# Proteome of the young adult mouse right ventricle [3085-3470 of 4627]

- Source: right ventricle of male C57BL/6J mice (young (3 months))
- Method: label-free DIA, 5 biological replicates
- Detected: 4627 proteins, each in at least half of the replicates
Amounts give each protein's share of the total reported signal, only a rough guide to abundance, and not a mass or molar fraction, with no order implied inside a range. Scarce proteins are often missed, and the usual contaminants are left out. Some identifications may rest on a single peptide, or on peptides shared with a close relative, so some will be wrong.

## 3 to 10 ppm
- A1bg
- Abca9
- Abhd18
- Abhd5
- Acbd5
- Adrm1
- Afap1l1
- Aga
- Agfg1
- Ago1
- Ahsa2
- Ahsg
- Akap8l
- Akt1
- Aldh16a1
- Aldh1l1
- Alpk3
- Anp32e
- Antxr2
- Aox1
- Ap4s1
- Apob
- Arap3
- Arfgef2
- Arhgef1
- Armc6
- Armc8
- Armh3
- Armt1
- Atg5
- Atp11a
- Atp13a1
- Atp2a3
- Atp6v1h
- Atxn2l
- B4gat1
- Banf1
- Bcas3
- Bin1
- Bpnt2
- Brcc3
- Cab39l
- Capn7
- Cars1
- Ccdc167
- Ccdc43
- Ccdc50
- Ccdc93
- Ccpg1
- Cd151
- Cd200
- Cd82
- Cdc34
- Cdc42ep1
- Cdk6
- Cfi
- Cherp
- Chordc1
- Clcn7
- Clpp
- Cmtr1
- Cnp
- Cog8
- Col5a1
- Cox10
- Cox15
- Cpsf7
- Cryzl1
- Csnk1g1
- Cstf2
- Cuedc2
- Cwc15
- Cyp20a1
- Dad1
- Dcaf8
- Dctn6
- Dctpp1
- Dcun1d1
- Ddi2
- Ddx42
- Dera
- Diaph1
- Dkc1
- Dlgap4
- Dnaaf10
- Dnaaf5
- Dnaja1
- Dnajc10
- Dnajc25
- Dnajc3
- Dock1
- Eif2b1
- Eif4e3
- Eml5
- Engase
- Entpd5
- Ephb4
- Epm2a
- Epn2
- Ergic3
- Exoc1
- Exoc4
- Exosc8
- Fam120c
- Fam3c
- Fbln2
- Fbxl20
- Fcho2
- Fer
- Fermt3
- Fgf13
- Fgfr1op2
- Fkbp10
- Fkbp11
- Fkbp7
- Fmnl3
- Fnbp1
- Fntb
- Focad
- Folr2
- Fsd1l
- Fv1
- Fxr1
- Fyttd1
- Galnt2
- Gbp3
- Gbp7
- Gclm
- Ggcx
- Ghdc
- Git1
- Glrx2
- Gltp
- Glyr1
- Gnb5
- Golga3
- Gosr2
- Gpaa1
- Gpld1
- Gsdmd
- Gtf2b
- Gtf2f2
- Gtpbp8
- Gvin1
- H2-Ab1
- Hax1
- Hbs1l
- Hdgfl2
- Hikeshi
- Hmbs
- Hmgcs1
- Hook1
- Htatsf1
- Ifi35
- Igtp
- Ik
- Ilkap
- Inpp4a
- Iqsec1
- Itih5
- Itsn2
- Kcnj8
- Kifc3
- Larp4b
- Lpgat1
- Lrrc40
- Lrrc8a
- Lrrfip1
- Lrrfip2
- Lyrm2
- Manba
- Mast2
- Matn2
- Mavs
- Mbl1
- Mblac2
- Mbnl2
- Meak7
- Mettl26
- Mettl9
- Mical1
- Mief2
- Mindy2
- Minpp1
- Mios
- Mndal
- Mospd2
- Mpp1
- Mrc2
- Mrm3
- Mrpl54
- Mtrex
- Myd88
- Myof
- Naa30
- Ncbp1
- Nckipsd
- Nde1
- Nes
- Nfix
- Ngly1
- Nif3l1
- Nmnat1
- Nolc1
- Npr3
- Nr3c1
- Nt5c3b
- Ntaq1
- Nudt12
- Nup107
- Nup133
- Nup54
- Nup62
- Nup88
- Oard1
- Odr4
- Osbpl8
- Osgepl1
- Oxr1
- P01630 Ig kappa chain V-II region 7S34.1
- P01843 Ig lambda-1 chain C region
- P18528 Ig heavy chain V region 6.96
- Pafah1b3
- Parp12
- Parp9
- Pcid2
- Pcna
- Pcnt
- Pcolce
- Pdap1
- Pdia5
- Pdpk1
- Pds5b
- Pex14
- Pex6
- Pgm2l1
- Pgs1
- Pi4k2a
- Pigk
- Pip4k2b
- Plcg1
- Plekha2
- Plod3
- Pm20d1
- Pnpla2
- Pofut1
- Poglut1
- Poglut2
- Polr2b
- Pon1
- Pon2
- Prkag2
- Prkca
- Prkd2
- Prmt5
- Prpf3
- Prpf4
- Prps2
- Prrc2a
- Prune2
- Psme3
- Ptcd1
- Ptges3l
- Ptpn23
- Ptpn3
- Ptrh2
- Q8C3W1 Uncharacterized protein C1orf198 homolog
- Qsox1
- Rab28
- Rab33b
- Rab34
- Rab3b
- Rab3gap1
- Rab3gap2
- Rabep1
- Rabep2
- Rabl6
- Rap1gap2
- Raver1
- Rbm12
- Rdh11
- Retreg1
- Ripor1
- Rnaset2a/Rnaset2b
- Rnmt
- Rnps1
- Sacs
- Sart1
- Scaf4
- Scrn1
- Scyl2
- Sdhaf3
- Sec61a2
- Selenot
- Senp8
- Serpina6
- Serpinf1
- Sfxn4
- Sh3gl1
- Sike1
- Sipa1
- Slc20a2
- Slc25a26
- Slc25a40
- Slc35b2
- Slc9a6
- Slco3a1
- Smarca4
- Smarcb1
- Smpd4
- Snap47
- Sntb1
- Snx18
- Snx9
- Son
- Sorcs2
- Sord
- Sort1
- Spon1
- Ssrp1
- Stag1
- Stat6
- Stk10
- Stradb
- Stx5
- Supt16h
- Syn2
- Synj1
- Synj2bp
- Taok1
- Tap1
- Tbc1d15
- Tbc1d17
- Tbl1x
- Tex264
- Tfb2m
- Tfip11
- Tgfb1i1
- Thoc1
- Thoc2
- Timm17a
- Tkfc
- Tm2d2
- Tmco1
- Tmem106b
- Tmem135
- Tmem214
- Tmem87a
- Tmub1
- Tnpo3
- Tor1b
- Tpd52
- Trappc11
- Trim25
- Trim3
- Trim7
- Tubb3
- Twf1
- Uaca
- Ube2o
- Ube3b
- Ubtf
- Ubxn4
- Uckl1
- Ugdh
- Uros
- Usp10
- Usp19
- Usp2
- Usp25
- Vac14
- Vasp
- Vps11
- Vps26b
- Vps33b
- Vsx2
- Wasf2
- Washc5
- Xpot
- Xrn1
- Xrn2
- Zc3h18
- Zdhhc17
- Zfand1
- Zpr1
- Zyx